# Paqr3 – Progestin and adipoQ receptor family member 3, Mus musculus

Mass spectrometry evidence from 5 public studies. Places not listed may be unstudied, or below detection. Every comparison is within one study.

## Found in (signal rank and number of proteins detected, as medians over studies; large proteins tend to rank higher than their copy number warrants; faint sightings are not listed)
  mini-oocytes | rank 2600 of 6000 (1 study)
  full-grown oocytes | rank 2700 of 4200 (1 study)
  glomeruli | rank 6700 of 9700 (1 study)

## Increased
  oocyte-like cells (mini-oocytes) induced in culture from mouse embryonic stem cells vs fully grown oocytes collected from ovaries of mice; 4F mini-oocytes (day 21) vs in vivo fully grown oocytes: 1.6x (n=3)

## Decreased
  splenic follicular B cells from mice, sorted and activated in culture with anti-IgM and IL-4 for 24 h; Myc knockout vs control: quantified only in Control (n=3)
  brain of C57BL/6J mice; 4 weeks vs 1 week of age: 2.2x (n=9)
  sorted male germ cells from mouse testis; round spermatids vs late diplotene spermatocytes: 2.1x (n=3)